== Homo sapiens FAM24B Protein FAM24B [Q8N5W8] ==

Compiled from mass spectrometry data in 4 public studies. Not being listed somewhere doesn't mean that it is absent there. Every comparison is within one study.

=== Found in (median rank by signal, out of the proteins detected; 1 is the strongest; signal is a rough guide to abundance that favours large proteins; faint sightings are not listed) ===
sperm	#3300 of 6800 (2 studies, 1300 to 5300)

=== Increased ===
human NCI-H1944 lung adenocarcinoma cells | IFN-γ (48 h) vs no IFN-γ, both with PTP4A1 siRNA | 1.8x (n=3)

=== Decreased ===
immortalized human KM155C25 skeletal muscle satellite cells | differentiation day 1 (24 h) vs proliferating myoblasts (day -1) | 1.3x (n=3)
immortalized human KM155C25 skeletal muscle satellite cells | differentiation day 2 (48 h) vs proliferating myoblasts (day -1) | 2.9x (n=3)
immortalized human KM155C25 skeletal muscle satellite cells | differentiation day 3 (72 h) vs proliferating myoblasts (day -1) | 2.4x (n=3)
immortalized human KM155C25 skeletal muscle satellite cells | differentiation day 4 (96 h) vs proliferating myoblasts (day -1) | 2.2x (n=3)